== Os02g0610400, Os02g0610400 protein, Oryza sativa [A3A8Y7] ==

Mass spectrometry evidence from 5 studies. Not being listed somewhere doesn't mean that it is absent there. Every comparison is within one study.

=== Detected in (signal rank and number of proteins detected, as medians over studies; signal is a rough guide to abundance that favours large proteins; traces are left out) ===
leaf  #3500 of 7700 (4 studies, 2800 to 5500)

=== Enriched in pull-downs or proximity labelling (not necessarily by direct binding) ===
pull-down from GPX1-overexpressing line vs wild type — pull-downs from native extracts of 2-week-old rice seedlings — 5.1x (n=3)

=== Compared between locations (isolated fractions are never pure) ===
seed vs leaf — Oryza sativa — 2.7x lower (n=3)